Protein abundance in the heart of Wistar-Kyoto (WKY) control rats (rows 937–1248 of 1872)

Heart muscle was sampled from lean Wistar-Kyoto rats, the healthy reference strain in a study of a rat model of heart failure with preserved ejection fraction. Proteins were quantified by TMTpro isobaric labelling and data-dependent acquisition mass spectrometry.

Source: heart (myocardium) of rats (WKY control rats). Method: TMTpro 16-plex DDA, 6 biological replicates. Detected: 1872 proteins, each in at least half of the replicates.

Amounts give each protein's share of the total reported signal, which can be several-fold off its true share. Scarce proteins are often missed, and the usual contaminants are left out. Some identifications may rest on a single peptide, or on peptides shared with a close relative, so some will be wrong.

{"gene name": "Rpl37", "amount (ppm)": 38}
{"gene name": "Pecr", "amount (ppm)": 38}
{"gene name": "Bag6", "amount (ppm)": 38}
{"gene name": "Timm21", "amount (ppm)": 38}
{"gene name": "F10", "amount (ppm)": 37}
{"gene name": "Ogdhl", "amount (ppm)": 37}
{"gene name": "Erlin2", "amount (ppm)": 37}
{"gene name": "P02262", "amount (ppm)": 37}
{"gene name": "Yars1", "amount (ppm)": 37}
{"gene name": "Sumo2", "amount (ppm)": 37}
{"gene name": "Lactb2", "amount (ppm)": 37}
{"gene name": "Utrn", "amount (ppm)": 37}
{"gene name": "Lman1", "amount (ppm)": 37}
{"gene name": "Oat", "amount (ppm)": 37}
{"gene name": "Ctsl", "amount (ppm)": 36}
{"gene name": "Mcam", "amount (ppm)": 36}
{"gene name": "Tmed10", "amount (ppm)": 36}
{"gene name": "Ddx1", "amount (ppm)": 36}
{"gene name": "Sirt5", "amount (ppm)": 36}
{"gene name": "Gng11", "amount (ppm)": 36}
{"gene name": "Itga1", "amount (ppm)": 36}
{"gene name": "Sparc", "amount (ppm)": 36}
{"gene name": "Mat2b", "amount (ppm)": 36}
{"gene name": "Mapre2", "amount (ppm)": 36}
{"gene name": "Dctn1", "amount (ppm)": 36}
{"gene name": "Csnk2a1", "amount (ppm)": 36}
{"gene name": "Snx1", "amount (ppm)": 36}
{"gene name": "Tmed5", "amount (ppm)": 35}
{"gene name": "Alad", "amount (ppm)": 35}
{"gene name": "Cand2", "amount (ppm)": 35}
{"gene name": "Prkab1", "amount (ppm)": 35}
{"gene name": "Cox7b", "amount (ppm)": 35}
{"gene name": "Epn1", "amount (ppm)": 35}
{"gene name": "Msra", "amount (ppm)": 35}
{"gene name": "Hk2", "amount (ppm)": 34}
{"gene name": "Psma3", "amount (ppm)": 34}
{"gene name": "Kars1", "amount (ppm)": 34}
{"gene name": "Nde1", "amount (ppm)": 34}
{"gene name": "Kng1", "amount (ppm)": 34}
{"gene name": "Fabp5", "amount (ppm)": 34}
{"gene name": "Tmem38a", "amount (ppm)": 34}
{"gene name": "Mpp7", "amount (ppm)": 33}
{"gene name": "Epn2", "amount (ppm)": 33}
{"gene name": "Hsd17b4", "amount (ppm)": 33}
{"gene name": "Pdk2", "amount (ppm)": 33}
{"gene name": "Rps15", "amount (ppm)": 33}
{"gene name": "Vat1", "amount (ppm)": 33}
{"gene name": "Arpc5", "amount (ppm)": 33}
{"gene name": "Map1b", "amount (ppm)": 33}
{"gene name": "Plg", "amount (ppm)": 33}
{"gene name": "Clns1a", "amount (ppm)": 33}
{"gene name": "Plcd1", "amount (ppm)": 33}
{"gene name": "Lgals3bp", "amount (ppm)": 33}
{"gene name": "Creld1", "amount (ppm)": 33}
{"gene name": "Ppm1f", "amount (ppm)": 33}
{"gene name": "Tollip", "amount (ppm)": 32}
{"gene name": "Rars1", "amount (ppm)": 32}
{"gene name": "Matr3", "amount (ppm)": 32}
{"gene name": "Ablim2", "amount (ppm)": 32}
{"gene name": "Psma2", "amount (ppm)": 32}
{"gene name": "Slc16a1", "amount (ppm)": 32}
{"gene name": "Ywhab", "amount (ppm)": 32}
{"gene name": "Cplx1", "amount (ppm)": 32}
{"gene name": "Arl3", "amount (ppm)": 32}
{"gene name": "Xirp2", "amount (ppm)": 32}
{"gene name": "Clasp2", "amount (ppm)": 31}
{"gene name": "Actr1a", "amount (ppm)": 31}
{"gene name": "Pdcl3", "amount (ppm)": 31}
{"gene name": "Apob", "amount (ppm)": 31}
{"gene name": "Lypla1", "amount (ppm)": 31}
{"gene name": "Scpep1", "amount (ppm)": 31}
{"gene name": "Atp6v1f", "amount (ppm)": 31}
{"gene name": "Rps16", "amount (ppm)": 31}
{"gene name": "Q05310", "amount (ppm)": 31}
{"gene name": "Csnk2b", "amount (ppm)": 31}
{"gene name": "Psmb3", "amount (ppm)": 31}
{"gene name": "Pdlim3", "amount (ppm)": 31}
{"gene name": "Clic5", "amount (ppm)": 31}
{"gene name": "Psmd9", "amount (ppm)": 31}
{"gene name": "Afdn", "amount (ppm)": 30}
{"gene name": "B1WC88", "amount (ppm)": 30}
{"gene name": "Capn2", "amount (ppm)": 30}
{"gene name": "Erc1", "amount (ppm)": 30}
{"gene name": "Ufc1", "amount (ppm)": 30}
{"gene name": "Pfkp", "amount (ppm)": 30}
{"gene name": "Rilpl1", "amount (ppm)": 30}
{"gene name": "Ada", "amount (ppm)": 30}
{"gene name": "Acadsb", "amount (ppm)": 30}
{"gene name": "Gnas", "amount (ppm)": 30}
{"gene name": "Memo1", "amount (ppm)": 30}
{"gene name": "Cxadr", "amount (ppm)": 30}
{"gene name": "Txnrd1", "amount (ppm)": 30}
{"gene name": "Gripap1", "amount (ppm)": 30}
{"gene name": "Lamp2", "amount (ppm)": 30}
{"gene name": "Cacnb2", "amount (ppm)": 29}
{"gene name": "App", "amount (ppm)": 29}
{"gene name": "Serpind1", "amount (ppm)": 29}
{"gene name": "F12", "amount (ppm)": 29}
{"gene name": "Hnrnpa3", "amount (ppm)": 29}
{"gene name": "Gng5", "amount (ppm)": 29}
{"gene name": "Rpl32", "amount (ppm)": 29}
{"gene name": "Agfg1", "amount (ppm)": 29}
{"gene name": "Aldh3a2", "amount (ppm)": 29}
{"gene name": "Hpca", "amount (ppm)": 29}
{"gene name": "Chchd4", "amount (ppm)": 28}
{"gene name": "Stim1", "amount (ppm)": 28}
{"gene name": "Mapk14", "amount (ppm)": 28}
{"gene name": "Abi1", "amount (ppm)": 28}
{"gene name": "Tcp1", "amount (ppm)": 28}
{"gene name": "Capza1", "amount (ppm)": 28}
{"gene name": "Vps29", "amount (ppm)": 28}
{"gene name": "Actr2", "amount (ppm)": 28}
{"gene name": "Rab11b", "amount (ppm)": 28}
{"gene name": "Esd", "amount (ppm)": 28}
{"gene name": "Osbpl1a", "amount (ppm)": 28}
{"gene name": "Sord", "amount (ppm)": 28}
{"gene name": "Lasp1", "amount (ppm)": 28}
{"gene name": "Ide", "amount (ppm)": 28}
{"gene name": "Nmt1", "amount (ppm)": 27}
{"gene name": "Actr3", "amount (ppm)": 27}
{"gene name": "Dlg1", "amount (ppm)": 27}
{"gene name": "Washc2", "amount (ppm)": 27}
{"gene name": "Rpl14", "amount (ppm)": 27}
{"gene name": "Pcyt2", "amount (ppm)": 27}
{"gene name": "Farsa", "amount (ppm)": 27}
{"gene name": "Ap2b1", "amount (ppm)": 27}
{"gene name": "Rpl10", "amount (ppm)": 27}
{"gene name": "Cpa3", "amount (ppm)": 27}
{"gene name": "Get3", "amount (ppm)": 27}
{"gene name": "Prps1", "amount (ppm)": 27}
{"gene name": "Ptpmt1", "amount (ppm)": 27}
{"gene name": "Mff", "amount (ppm)": 26}
{"gene name": "Gpd2", "amount (ppm)": 26}
{"gene name": "Rps10", "amount (ppm)": 26}
{"gene name": "Cd44", "amount (ppm)": 26}
{"gene name": "Rps6", "amount (ppm)": 26}
{"gene name": "Stx7", "amount (ppm)": 26}
{"gene name": "Apom", "amount (ppm)": 26}
{"gene name": "Gar1", "amount (ppm)": 26}
{"gene name": "Itsn1", "amount (ppm)": 26}
{"gene name": "Bst1", "amount (ppm)": 26}
{"gene name": "Cryl1", "amount (ppm)": 26}
{"gene name": "Igbp1", "amount (ppm)": 26}
{"gene name": "Myl4", "amount (ppm)": 26}
{"gene name": "Mt-nd4l", "amount (ppm)": 26}
{"gene name": "Vwa1", "amount (ppm)": 26}
{"gene name": "Pygl", "amount (ppm)": 25}
{"gene name": "Ddx39a", "amount (ppm)": 25}
{"gene name": "Mtpn", "amount (ppm)": 25}
{"gene name": "Zfand2b", "amount (ppm)": 25}
{"gene name": "Plbd1", "amount (ppm)": 25}
{"gene name": "Micos10", "amount (ppm)": 25}
{"gene name": "Map6", "amount (ppm)": 25}
{"gene name": "Psmb2", "amount (ppm)": 25}
{"gene name": "Golga4", "amount (ppm)": 25}
{"gene name": "Hdlbp", "amount (ppm)": 25}
{"gene name": "Tcea1", "amount (ppm)": 25}
{"gene name": "Rab2a", "amount (ppm)": 25}
{"gene name": "Afg1l", "amount (ppm)": 25}
{"gene name": "Rpl35a", "amount (ppm)": 25}
{"gene name": "Flot1", "amount (ppm)": 25}
{"gene name": "Ubr4", "amount (ppm)": 25}
{"gene name": "Tmem11", "amount (ppm)": 25}
{"gene name": "Plin5", "amount (ppm)": 24}
{"gene name": "Cpped1", "amount (ppm)": 24}
{"gene name": "Mapre1", "amount (ppm)": 24}
{"gene name": "Rpl15", "amount (ppm)": 24}
{"gene name": "Gimap4", "amount (ppm)": 24}
{"gene name": "Nit1", "amount (ppm)": 24}
{"gene name": "Slc25a46", "amount (ppm)": 24}
{"gene name": "Ppp3r1", "amount (ppm)": 24}
{"gene name": "Dtnb", "amount (ppm)": 24}
{"gene name": "Rps29", "amount (ppm)": 23}
{"gene name": "Cd151", "amount (ppm)": 23}
{"gene name": "Mrpl14", "amount (ppm)": 23}
{"gene name": "Mthfd1", "amount (ppm)": 23}
{"gene name": "Gclc", "amount (ppm)": 23}
{"gene name": "Ndufaf3", "amount (ppm)": 23}
{"gene name": "Dnajb6", "amount (ppm)": 23}
{"gene name": "Prxl2a", "amount (ppm)": 23}
{"gene name": "Slc8a1", "amount (ppm)": 23}
{"gene name": "Pgp", "amount (ppm)": 23}
{"gene name": "Tmlhe", "amount (ppm)": 23}
{"gene name": "Rpl13", "amount (ppm)": 23}
{"gene name": "Rpl5", "amount (ppm)": 23}
{"gene name": "Crk", "amount (ppm)": 23}
{"gene name": "Gstm5", "amount (ppm)": 22}
{"gene name": "Gstm1", "amount (ppm)": 22}
{"gene name": "Carhsp1", "amount (ppm)": 22}
{"gene name": "Plbd2", "amount (ppm)": 22}
{"gene name": "Ciao3", "amount (ppm)": 22}
{"gene name": "Asrgl1", "amount (ppm)": 22}
{"gene name": "G4", "amount (ppm)": 22}
{"gene name": "Tomm40", "amount (ppm)": 22}
{"gene name": "Mccc1", "amount (ppm)": 22}
{"gene name": "Mgll", "amount (ppm)": 22}
{"gene name": "Enpep", "amount (ppm)": 22}
{"gene name": "Impa1", "amount (ppm)": 22}
{"gene name": "Cpb2", "amount (ppm)": 22}
{"gene name": "Macf1", "amount (ppm)": 22}
{"gene name": "Hspb3", "amount (ppm)": 22}
{"gene name": "Enpp1", "amount (ppm)": 22}
{"gene name": "Nid2", "amount (ppm)": 22}
{"gene name": "Lamtor1", "amount (ppm)": 22}
{"gene name": "Taco1", "amount (ppm)": 22}
{"gene name": "Dnaja1", "amount (ppm)": 22}
{"gene name": "Golga2", "amount (ppm)": 22}
{"gene name": "Minpp1", "amount (ppm)": 22}
{"gene name": "Crym", "amount (ppm)": 22}
{"gene name": "Ecm1", "amount (ppm)": 22}
{"gene name": "Dhrs7c", "amount (ppm)": 21}
{"gene name": "Esam", "amount (ppm)": 21}
{"gene name": "Clic1", "amount (ppm)": 21}
{"gene name": "Dpp7", "amount (ppm)": 21}
{"gene name": "Fip1l1", "amount (ppm)": 21}
{"gene name": "Sf3b4", "amount (ppm)": 21}
{"gene name": "Dcps", "amount (ppm)": 21}
{"gene name": "Celf2", "amount (ppm)": 21}
{"gene name": "Pabpc1", "amount (ppm)": 21}
{"gene name": "Csrp2", "amount (ppm)": 21}
{"gene name": "Txnl1", "amount (ppm)": 21}
{"gene name": "Prkar2a", "amount (ppm)": 21}
{"gene name": "Tefm", "amount (ppm)": 21}
{"gene name": "Dnm2", "amount (ppm)": 21}
{"gene name": "Micall1", "amount (ppm)": 21}
{"gene name": "Strn3", "amount (ppm)": 20}
{"gene name": "Psmc5", "amount (ppm)": 20}
{"gene name": "Dap", "amount (ppm)": 20}
{"gene name": "Xpo1", "amount (ppm)": 20}
{"gene name": "Bnip1", "amount (ppm)": 20}
{"gene name": "Wasl", "amount (ppm)": 20}
{"gene name": "Pi4k2a", "amount (ppm)": 20}
{"gene name": "Nop16", "amount (ppm)": 20}
{"gene name": "Ldaf1", "amount (ppm)": 20}
{"gene name": "Cdk5rap3", "amount (ppm)": 20}
{"gene name": "Rufy3", "amount (ppm)": 20}
{"gene name": "Gorasp2", "amount (ppm)": 20}
{"gene name": "Cdc5l", "amount (ppm)": 20}
{"gene name": "Nasp", "amount (ppm)": 20}
{"gene name": "Inppl1", "amount (ppm)": 20}
{"gene name": "Speg", "amount (ppm)": 19}
{"gene name": "Q6MG12", "amount (ppm)": 19}
{"gene name": "Ppp1r1a", "amount (ppm)": 19}
{"gene name": "Slc44a2", "amount (ppm)": 19}
{"gene name": "Rida", "amount (ppm)": 19}
{"gene name": "Tuba8", "amount (ppm)": 19}
{"gene name": "Tubb2a", "amount (ppm)": 19}
{"gene name": "Acox1", "amount (ppm)": 19}
{"gene name": "Rps20", "amount (ppm)": 19}
{"gene name": "Dctn4", "amount (ppm)": 19}
{"gene name": "Tiprl", "amount (ppm)": 19}
{"gene name": "Cdc42ep1", "amount (ppm)": 19}
{"gene name": "C4bpa", "amount (ppm)": 19}
{"gene name": "Lrrfip2", "amount (ppm)": 19}
{"gene name": "Napa", "amount (ppm)": 19}
{"gene name": "Gk", "amount (ppm)": 19}
{"gene name": "Oga", "amount (ppm)": 19}
{"gene name": "Cbr4", "amount (ppm)": 19}
{"gene name": "Fnbp1", "amount (ppm)": 19}
{"gene name": "Ppp5c", "amount (ppm)": 19}
{"gene name": "Ddb1", "amount (ppm)": 19}
{"gene name": "Hnrnpl", "amount (ppm)": 18}
{"gene name": "Gtpbp3", "amount (ppm)": 18}
{"gene name": "Dpysl3", "amount (ppm)": 18}
{"gene name": "Ace", "amount (ppm)": 18}
{"gene name": "Htra4", "amount (ppm)": 18}
{"gene name": "Qrsl1", "amount (ppm)": 18}
{"gene name": "Fmo1", "amount (ppm)": 18}
{"gene name": "Palld", "amount (ppm)": 18}
{"gene name": "Lrrc4b", "amount (ppm)": 18}
{"gene name": "Wasf1", "amount (ppm)": 18}
{"gene name": "Hagh", "amount (ppm)": 18}
{"gene name": "Vcan", "amount (ppm)": 18}
{"gene name": "Tjp1", "amount (ppm)": 18}
{"gene name": "Blmh", "amount (ppm)": 18}
{"gene name": "Acot7", "amount (ppm)": 18}
{"gene name": "Uso1", "amount (ppm)": 18}
{"gene name": "Acad9", "amount (ppm)": 18}
{"gene name": "Suox", "amount (ppm)": 18}
{"gene name": "Rnf114", "amount (ppm)": 18}
{"gene name": "Tpr", "amount (ppm)": 18}
{"gene name": "Aimp2", "amount (ppm)": 18}
{"gene name": "Cav3", "amount (ppm)": 18}
{"gene name": "Map1lc3a", "amount (ppm)": 18}
{"gene name": "Rtcb", "amount (ppm)": 18}
{"gene name": "Nudt5", "amount (ppm)": 17}
{"gene name": "Habp4", "amount (ppm)": 17}
{"gene name": "Rpn1", "amount (ppm)": 17}
{"gene name": "Ccdc47", "amount (ppm)": 17}
{"gene name": "Gypc", "amount (ppm)": 17}
{"gene name": "Uggt1", "amount (ppm)": 17}
{"gene name": "Wdr44", "amount (ppm)": 17}
{"gene name": "Galt", "amount (ppm)": 17}
{"gene name": "Rer1", "amount (ppm)": 17}
{"gene name": "Rnf123", "amount (ppm)": 17}
{"gene name": "Camk2a", "amount (ppm)": 17}
{"gene name": "Anpep", "amount (ppm)": 17}
{"gene name": "Stat3", "amount (ppm)": 17}
{"gene name": "Fbxo7", "amount (ppm)": 17}
{"gene name": "Igfals", "amount (ppm)": 17}
{"gene name": "Ptgis", "amount (ppm)": 16}
{"gene name": "Rabggta", "amount (ppm)": 16}
{"gene name": "Fez2", "amount (ppm)": 16}
{"gene name": "Snap29", "amount (ppm)": 16}
{"gene name": "Khdrbs1", "amount (ppm)": 16}
{"gene name": "Myh11", "amount (ppm)": 16}
{"gene name": "Ggt5", "amount (ppm)": 16}
{"gene name": "Aak1", "amount (ppm)": 16}
{"gene name": "Srsf2", "amount (ppm)": 16}
{"gene name": "Gars1", "amount (ppm)": 16}
{"gene name": "Scrn1", "amount (ppm)": 16}
{"gene name": "Ank3", "amount (ppm)": 16}